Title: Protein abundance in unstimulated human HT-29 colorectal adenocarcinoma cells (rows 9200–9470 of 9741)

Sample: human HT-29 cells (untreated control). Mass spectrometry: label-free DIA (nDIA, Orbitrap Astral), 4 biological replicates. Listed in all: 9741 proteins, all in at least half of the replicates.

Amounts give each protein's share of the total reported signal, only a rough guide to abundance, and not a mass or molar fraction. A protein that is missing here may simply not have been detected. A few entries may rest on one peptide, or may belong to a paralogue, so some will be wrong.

rank	gene	protein_name	amount (ppm)	detected_in
9200	DET1	DET1 homolog	1.5	4/4
9201	ZNF805	Zinc finger protein 805	1.5	4/4
9202	UBXN10	UBX domain-containing protein 10	1.5	4/4
9203	MLLT10	Protein AF-10	1.5	4/4
9204	CETN3	Centrin-3	1.5	4/4
9205	ADSS1	Adenylosuccinate synthetase isozyme 1	1.5	4/4
9206	KMT5B	Histone-lysine N-methyltransferase KMT5B	1.5	4/4
9207	NLK	Serine/threonine-protein kinase NLK	1.5	4/4
9208	ZG16B	Pancreatic adenocarcinoma up-regulated factor	1.4	4/4
9209	ZBTB4	Zinc finger and BTB domain-containing protein 4	1.4	4/4
9210	TRAF3IP2	E3 ubiquitin ligase TRAF3IP2	1.4	4/4
9211	C8orf76	Uncharacterized protein C8orf76	1.4	4/4
9212	TMC7	Transmembrane channel-like protein 7	1.4	4/4
9213	MAP3K9	Mitogen-activated protein kinase kinase kinase 9	1.4	4/4
9214	MTF1	Metal regulatory transcription factor 1	1.4	4/4
9215	TRMT44	Probable tRNA (uracil-O(2)-)-methyltransferase	1.4	4/4
9216	ZNF784	Zinc finger protein 784	1.4	4/4
9217	DCAF15	DDB1- and CUL4-associated factor 15	1.4	4/4
9218	ZNF445	Zinc finger protein 445	1.4	4/4
9219	TMTC4	Protein O-mannosyl-transferase TMTC4	1.4	4/4
9220	CCDC28B	Coiled-coil domain-containing protein 28B	1.4	4/4
9221	PPARD	Peroxisome proliferator-activated receptor delta	1.4	4/4
9222	TMTC2	Protein O-mannosyl-transferase TMTC2	1.4	4/4
9223	EPHB6	Ephrin type-B receptor 6	1.4	4/4
9224	ZNF791	Zinc finger protein 791	1.4	4/4
9225	TNFRSF11A	Tumor necrosis factor receptor superfamily member 11A	1.4	4/4
9226	ZKSCAN4	Zinc finger protein with KRAB and SCAN domains 4	1.4	4/4
9227	OBSCN	Obscurin	1.4	2/4
9228	ZNF587B	Zinc finger protein 587B	1.4	4/4
9229	ANTKMT	Adenine nucleotide translocase lysine N-methyltransferase	1.4	4/4
9230	ZNF823	Zinc finger protein 823	1.4	4/4
9231	HOXB8	Homeobox protein Hox-B8	1.4	4/4
9232	SS18L2	SS18-like protein 2	1.4	4/4
9233	FAM199X	Protein FAM199X	1.4	4/4
9234	METTL25	Probable methyltransferase-like protein 25	1.4	4/4
9235	NFIL3	Nuclear factor interleukin-3-regulated protein	1.4	4/4
9236	CILK1	Serine/threonine-protein kinase ICK	1.4	4/4
9237	LATS2	Serine/threonine-protein kinase LATS2	1.4	4/4
9238	FOXC1	Forkhead box protein C1	1.4	4/4
9239	TUSC1	Tumor suppressor candidate gene 1 protein	1.4	4/4
9240	DNAH14	Dynein axonemal heavy chain 14	1.4	3/4
9241	JOSD1	Josephin-1	1.4	4/4
9242	TTC22	Tetratricopeptide repeat protein 22	1.4	4/4
9243	TXNDC16	Thioredoxin domain-containing protein 16	1.4	4/4
9244	GGT6	Glutathione hydrolase 6	1.4	4/4
9245	C2orf42	Uncharacterized protein C2orf42	1.4	3/4
9246	CCNE1	G1/S-specific cyclin-E1	1.4	4/4
9247	ZBTB41	Zinc finger and BTB domain-containing protein 41	1.4	4/4
9248	CELSR3	Cadherin EGF LAG seven-pass G-type receptor 3	1.4	4/4
9249	C2orf68	UPF0561 protein C2orf68	1.4	4/4
9250	FAN1	Fanconi-associated nuclease 1	1.3	4/4
9251	UGT2B7	UDP-glucuronosyltransferase 2B7	1.3	4/4
9252	MUC1	Mucin-1	1.3	4/4
9253	R3HDM4	R3H domain-containing protein 4	1.3	4/4
9254	MYO15B	Unconventional myosin-XVB	1.3	3/4
9255	SERAC1	Protein SERAC1	1.3	4/4
9256	RESF1	Retroelement silencing factor 1	1.3	4/4
9257	PPRC1	Peroxisome proliferator-activated receptor gamma coactivator-related protein 1	1.3	4/4
9258	MAPK6	Mitogen-activated protein kinase 6	1.3	4/4
9259	ESCO1	N-acetyltransferase ESCO1	1.3	4/4
9260	UBALD2	UBA-like domain-containing protein 2	1.3	4/4
9261	ZSCAN29	Zinc finger and SCAN domain-containing protein 29	1.3	4/4
9262	ZNF655	Zinc finger protein 655	1.3	4/4
9263	RPGRIP1L	Protein fantom	1.3	4/4
9264	SPA17	Sperm surface protein Sp17	1.3	4/4
9265	TMEM134	Transmembrane protein 134	1.3	4/4
9266	PHOSPHO2	Pyridoxal phosphate phosphatase PHOSPHO2	1.3	4/4
9267	KLHL3	Kelch-like protein 3	1.3	4/4
9268	PTP4A3	Protein tyrosine phosphatase type IVA 3	1.3	4/4
9269	ZNF227	Zinc finger protein 227	1.3	4/4
9270	ELOVL6	Very long chain fatty acid elongase 6	1.3	4/4
9271	RGS17	Regulator of G-protein signaling 17	1.3	4/4
9272	TTLL4	Tubulin monoglutamylase TTLL4	1.3	4/4
9273	NEK8	Serine/threonine-protein kinase Nek8	1.3	4/4
9274	MARCHF7	E3 ubiquitin-protein ligase MARCHF7	1.3	4/4
9275	TNFSF13	Tumor necrosis factor ligand superfamily member 13	1.3	4/4
9276	SH3RF2	E3 ubiquitin-protein ligase SH3RF2	1.3	4/4
9277	F2RL1	Proteinase-activated receptor 2	1.3	4/4
9278	ETV4	ETS translocation variant 4	1.3	4/4
9279	HASPIN	Serine/threonine-protein kinase haspin	1.3	4/4
9280	EXTL3	Exostosin-like 3	1.3	4/4
9281	CREBZF	CREB/ATF bZIP transcription factor	1.3	4/4
9282	FRMD5	FERM domain-containing protein 5	1.3	3/4
9283	NATD1	Protein NATD1	1.3	4/4
9284	TTC3	E3 ubiquitin-protein ligase TTC3	1.3	4/4
9285	ZNF397	Zinc finger protein 397	1.3	3/4
9286	PHLPP1	PH domain leucine-rich repeat-containing protein phosphatase 1	1.3	4/4
9287	SLC2A4RG	SLC2A4 regulator	1.3	4/4
9288	FOS	Protein c-Fos	1.3	4/4
9289	NAALADL1	Aminopeptidase NAALADL1	1.3	3/4
9290	TAF11	Transcription initiation factor TFIID subunit 11	1.3	4/4
9291	SLC22A23	Solute carrier family 22 member 23	1.3	4/4
9292	CXCR4	C-X-C chemokine receptor type 4	1.3	4/4
9293	MYCN	N-myc proto-oncogene protein	1.3	4/4
9294	SCAND1	SCAN domain-containing protein 1	1.3	4/4
9295	LAMC3	Laminin subunit gamma-3	1.3	4/4
9296	ICOSLG	ICOS ligand	1.3	4/4
9297	CLK1	Dual specificity protein kinase CLK1	1.3	4/4
9298	DDI1	Protein DDI1 homolog 1	1.3	4/4
9299	TRIB1	Tribbles homolog 1	1.3	4/4
9300	PPP2R3B	Serine/threonine-protein phosphatase 2A regulatory subunit B'' subunit beta	1.3	4/4
9301	TCF7	Transcription factor 7	1.3	4/4
9302	TBRG1	Transforming growth factor beta regulator 1	1.3	4/4
9303	SLC25A30	Kidney mitochondrial carrier protein 1	1.3	4/4
9304	PODXL2	Podocalyxin-like protein 2	1.2	4/4
9305	MTUS2	Microtubule-associated tumor suppressor candidate 2	1.2	3/4
9306	SEPTIN1	Septin-1	1.2	4/4
9307	TMCC2	Transmembrane and coiled-coil domains protein 2	1.2	4/4
9308	PRICKLE3	Prickle planar cell polarity protein 3	1.2	3/4
9309	COA5	Cytochrome c oxidase assembly factor 5	1.2	4/4
9310	LMO4	LIM domain transcription factor LMO4	1.2	4/4
9311	KCNE3	Potassium voltage-gated channel subfamily E member 3	1.2	4/4
9312	PABPC1L	Polyadenylate-binding protein 1-like	1.2	4/4
9313	PRRG4	Transmembrane gamma-carboxyglutamic acid protein 4	1.2	4/4
9314	MON1A	Vacuolar fusion protein MON1 homolog A	1.2	4/4
9315	SSX2IP	Afadin- and alpha-actinin-binding protein	1.2	4/4
9316	NPDC1	Neural proliferation differentiation and control protein 1	1.2	4/4
9317	POLM	DNA-directed DNA/RNA polymerase mu	1.2	4/4
9318	LMBRD1	Lysosomal cobalamin transport escort protein LMBD1	1.2	4/4
9319	RASGRF2	Ras-specific guanine nucleotide-releasing factor 2	1.2	4/4
9320	ZNF597	Zinc finger protein 597	1.2	4/4
9321	ZBED3	Zinc finger BED domain-containing protein 3	1.2	4/4
9322	ZNF544	Zinc finger protein 544	1.2	4/4
9323	ZNF180	Zinc finger protein 180	1.2	4/4
9324	PRUNE2	Protein prune homolog 2	1.2	3/4
9325	RNF43	E3 ubiquitin-protein ligase RNF43	1.2	4/4
9326	CALHM2	Calcium homeostasis modulator protein 2	1.2	4/4
9327	MPHOSPH9	M-phase phosphoprotein 9	1.2	4/4
9328	ZNF586	Zinc finger protein 586	1.2	4/4
9329	TROAP	Tastin	1.2	3/4
9330	PDGFC	Platelet-derived growth factor C	1.2	4/4
9331	GJC2	Gap junction gamma-2 protein	1.2	4/4
9332	YPEL2	Protein yippee-like 2	1.2	4/4
9333	ZNF184	Zinc finger protein 184	1.2	4/4
9334	PLEKHH3	Pleckstrin homology domain-containing family H member 3	1.2	4/4
9335	EGLN2	Prolyl hydroxylase EGLN2	1.2	4/4
9336	SNAPC3	snRNA-activating protein complex subunit 3	1.2	4/4
9337	CDC25B	M-phase inducer phosphatase 2	1.2	4/4
9338	ZNF771	Zinc finger protein 771	1.2	4/4
9339	TCHP	Trichoplein keratin filament-binding protein	1.2	4/4
9340	TNFRSF14	Tumor necrosis factor receptor superfamily member 14	1.2	3/4
9341	FAM200C	Protein FAM200C	1.2	4/4
9342	AGMO	Alkylglycerol monooxygenase	1.2	3/4
9343	HMBOX1	Homeobox-containing protein 1	1.2	4/4
9344	PIGX	GPI alpha-1,4-mannosyltransferase I, stabilizing subunit	1.2	4/4
9345	H2BK1	Histone H2B type 2-K1	1.2	3/4
9346	MSANTD4	Myb/SANT-like DNA-binding domain-containing protein 4	1.2	4/4
9347	DCAF12	DDB1- and CUL4-associated factor 12	1.1	4/4
9348	MIDN	Midnolin	1.1	4/4
9349	JDP2	Jun dimerization protein 2	1.1	4/4
9350	MFSD14B	Hippocampus abundant transcript-like protein 1	1.1	4/4
9351	TMOD1	Tropomodulin-1	1.1	4/4
9352	TBC1D32	Protein broad-minded	1.1	4/4
9353	SLC29A4	Equilibrative nucleoside transporter 4	1.1	2/4
9354	PLEKHA4	Pleckstrin homology domain-containing family A member 4	1.1	4/4
9355	PDE9A	High affinity cGMP-specific 3',5'-cyclic phosphodiesterase 9A	1.1	4/4
9356	USP9Y	Ubiquitin carboxyl-terminal hydrolase 9Y	1.1	3/4
9357	NTSR1	Neurotensin receptor type 1	1.1	4/4
9358	BFAR	Bifunctional apoptosis regulator	1.1	4/4
9359	KIF5A	Kinesin heavy chain isoform 5A	1.1	4/4
9360	PLEKHM3	Pleckstrin homology domain-containing family M member 3	1.1	4/4
9361	SUSD6	Sushi domain-containing protein 6	1.1	4/4
9362	USP12	Ubiquitin carboxyl-terminal hydrolase 12	1.1	4/4
9363	CEP95	Centrosomal protein of 95 kDa	1.1	4/4
9364	SIDT1	SID1 transmembrane family member 1	1.1	4/4
9365	ZNF628	Zinc finger protein 628	1.1	4/4
9366	TMEM38A	Trimeric intracellular cation channel type A	1.1	4/4
9367	FASTK	Fas-activated serine/threonine kinase	1.1	4/4
9368	CCNI	Cyclin-I	1.1	4/4
9369	MTERF2	Transcription termination factor 2, mitochondrial	1.1	4/4
9370	ZXDC	Zinc finger protein ZXDC	1.1	4/4
9371	PPM1K	Protein phosphatase Mn(2+)-dependent 1K	1.1	2/4
9372	MINDY2	Ubiquitin carboxyl-terminal hydrolase MINDY-2	1.1	4/4
9373	SSTR5	Somatostatin receptor type 5	1.1	4/4
9374	ATXN7L2	Ataxin-7-like protein 2	1.1	4/4
9375	HEXIM2	Protein HEXIM2	1.1	4/4
9376	ZNF689	Zinc finger protein 689	1.1	4/4
9377	BTG2	Protein BTG2	1.1	4/4
9378	CDPF1	Cysteine-rich DPF motif domain-containing protein 1	1.1	4/4
9379	SERPINB7	Serpin B7	1.1	4/4
9380	ABCA7	Phospholipid-transporting ATPase ABCA7	1.1	4/4
9381	KLF6	Krueppel-like factor 6	1.1	4/4
9382	MBD5	Methyl-CpG-binding domain protein 5	1.1	4/4
9383	CDC14A	Dual specificity protein phosphatase CDC14A	1.1	4/4
9384	KCNQ1	Potassium voltage-gated channel subfamily KQT member 1	1.1	4/4
9385	ONECUT2	One cut domain family member 2	1.1	4/4
9386	CAMK2N1	Calcium/calmodulin-dependent protein kinase II inhibitor 1	1.1	4/4
9387	ZNF460	Zinc finger protein 460	1.1	4/4
9388	ARHGEF3	Rho guanine nucleotide exchange factor 3	1.1	4/4
9389	RDH12	Retinol dehydrogenase 12	1.1	3/4
9390	VPS9D1	VPS9 domain-containing protein 1	1.1	4/4
9391	GRAMD1C	Protein Aster-C	1	4/4
9392	INPP5E	Phosphatidylinositol polyphosphate 5-phosphatase type IV	1	4/4
9393	PRMT2	Protein arginine N-methyltransferase 2	1	4/4
9394	CYP2U1	Cytochrome P450 2U1	1	4/4
9395	APBA3	Amyloid-beta A4 precursor protein-binding family A member 3	1	4/4
9396	RNF141	RING finger protein 141	1	4/4
9397	NKIRAS1	NF-kappa-B inhibitor-interacting Ras-like protein 1	1	3/4
9398	PLCH2	1-phosphatidylinositol 4,5-bisphosphate phosphodiesterase eta-2	1	3/4
9399	TMEM139	Transmembrane protein 139	1	4/4
9400	SIVA1	Apoptosis regulatory protein Siva	1	4/4
9401	AREL1	Apoptosis-resistant E3 ubiquitin protein ligase 1	1	4/4
9402	ATG14	Beclin 1-associated autophagy-related key regulator	1	4/4
9403	A4GALT	Lactosylceramide 4-alpha-galactosyltransferase	1	3/4
9404	BRF2	Transcription factor IIIB 50 kDa subunit	1	4/4
9405	ZCCHC14	Zinc finger CCHC domain-containing protein 14	1	4/4
9406	GLS2	Glutaminase liver isoform, mitochondrial	1	4/4
9407	H2BC5	Histone H2B type 1-D	1	4/4
9408	CMTM8	CKLF-like MARVEL transmembrane domain-containing protein 8	1	4/4
9409	CNTROB	Centrobin	1	4/4
9410	ZXDB	Zinc finger X-linked protein ZXDB	1	4/4
9411	TMEM39B	Transmembrane protein 39B	1	4/4
9412	TGFBR3	Transforming growth factor beta receptor type 3	1	4/4
9413	TLCD2	TLC domain-containing protein 2	1	4/4
9414	HS3ST1	Heparan sulfate glucosamine 3-O-sulfotransferase 1	1	4/4
9415	MYT1	Myelin transcription factor 1	1	4/4
9416	MKRN3	E3 ubiquitin-protein ligase makorin-3	1	3/4
9417	TRAPPC14	Trafficking protein particle complex subunit 14	1	4/4
9418	FZD7	Frizzled-7	1	4/4
9419	PJA1	E3 ubiquitin-protein ligase Praja-1	1	4/4
9420	ARHGAP19	Rho GTPase-activating protein 19	1	4/4
9421	C14orf93	Uncharacterized protein C14orf93	0.99	4/4
9422	TNKS2	Poly [ADP-ribose] polymerase tankyrase-2	0.99	4/4
9423	ITPKA	Inositol-trisphosphate 3-kinase A	0.99	4/4
9424	TFDP2	Transcription factor Dp-2	0.99	4/4
9425	ITGB3BP	Centromere protein R	0.99	4/4
9426	LRRC28	Leucine-rich repeat-containing protein 28	0.99	4/4
9427	MBOAT1	Membrane-bound glycerophospholipid O-acyltransferase 1	0.98	4/4
9428	NIPAL1	Magnesium transporter NIPA3	0.98	4/4
9429	HLA-F	HLA class I histocompatibility antigen, alpha chain F	0.98	4/4
9430	AMPD1	AMP deaminase 1	0.98	2/4
9431	ZFX	Zinc finger X-chromosomal protein	0.98	4/4
9432	DMTF1	Cyclin-D-binding Myb-like transcription factor 1	0.98	4/4
9433	ZNF335	Zinc finger protein 335	0.97	4/4
9434	ZDHHC4	Palmitoyltransferase ZDHHC4	0.97	4/4
9435	SLC43A2	Large neutral amino acids transporter small subunit 4	0.97	3/4
9436	PPP1R3B	Protein phosphatase 1 regulatory subunit 3B	0.97	4/4
9437	AKIP1	A-kinase-interacting protein 1	0.97	4/4
9438	SPTLC3	Serine palmitoyltransferase 3	0.97	3/4
9439	ENPP5	Ectonucleotide pyrophosphatase/phosphodiesterase family member 5	0.97	4/4
9440	ACVR2A	Activin receptor type-2A	0.97	4/4
9441	ZRANB3	DNA annealing helicase and endonuclease ZRANB3	0.96	4/4
9442	IFI6	Interferon alpha-inducible protein 6	0.96	4/4
9443	KIF21B	Kinesin-like protein KIF21B	0.96	4/4
9444	CYP2R1	Vitamin D 25-hydroxylase	0.96	4/4
9445	EVC2	Limbin	0.96	3/4
9446	TMEM147	BOS complex subunit TMEM147	0.96	4/4
9447	SLC10A5	Sodium/bile acid cotransporter 5	0.96	4/4
9448	SPRY3	Protein sprouty homolog 3	0.95	4/4
9449	POC1B	POC1 centriolar protein homolog B	0.95	4/4
9450	ZBTB20	Zinc finger and BTB domain-containing protein 20	0.95	3/4
9451	ZNF783	Zinc finger protein 783	0.95	4/4
9452	ZNF584	Zinc finger protein 584	0.95	4/4
9453	PHF13	PHD finger protein 13	0.95	3/4
9454	SCLT1	Sodium channel and clathrin linker 1	0.94	4/4
9455	ADIPOR2	Adiponectin receptor protein 2	0.94	4/4
9456	TRIM39	E3 ubiquitin-protein ligase TRIM39	0.94	4/4
9457	IGF2	Insulin-like growth factor 2	0.94	4/4
9458	SIAH2	E3 ubiquitin-protein ligase SIAH2	0.94	4/4
9459	E2F8	Transcription factor E2F8	0.94	4/4
9460	OTUD3	OTU domain-containing protein 3	0.94	3/4
9461	ST6GALNAC1	Alpha-N-acetylgalactosaminide alpha-2,6-sialyltransferase 1	0.94	4/4
9462	ZFP36	mRNA decay activator protein ZFP36	0.94	4/4
9463	MYOM3	Myomesin-3	0.93	4/4
9464	ZNF654	Zinc finger protein 654	0.92	4/4
9465	FOXD3	Forkhead box protein D3	0.91	4/4
9466	ZNF776	Zinc finger protein 776	0.91	4/4
9467	VCPKMT	Protein N-lysine methyltransferase METTL21D	0.9	4/4
9468	ZBED4	Zinc finger BED domain-containing protein 4	0.9	4/4
9469	GPSM1	G-protein-signaling modulator 1	0.9	4/4
9470	UBALD1	UBA-like domain-containing protein 1	0.89	3/4